# Chlorocebus sabaeus Nucleoporin 214 (NUP214) [A0A0D9RQP3]

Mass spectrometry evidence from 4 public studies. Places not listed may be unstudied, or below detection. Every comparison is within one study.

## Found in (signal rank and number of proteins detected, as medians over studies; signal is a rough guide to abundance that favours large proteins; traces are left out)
* Vero E6 cells — #1000 of 5100 (2 studies, 920 to 1100)
* Vero E6 cells (Chlorocebus sabaeus with Severe acute respiratory syndrome coronavirus 2) — #1100 of 4400 (3 studies, 930 to 1400)
* COS-7 cells — #1500 of 7900 (1 study)